## XP_020947486.1 (serine hydroxymethyltransferase, mitochondrial), Sus scrofa

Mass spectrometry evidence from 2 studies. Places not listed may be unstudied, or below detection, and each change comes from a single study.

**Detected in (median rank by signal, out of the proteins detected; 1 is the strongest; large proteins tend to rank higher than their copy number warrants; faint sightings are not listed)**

muscle satellite cells: no. 630 of 2700 (1 study)
skeletal muscle (thigh): no. 800 of 1700 (1 study)
skeletal muscle (upper arm): no. 830 of 1600 (1 study)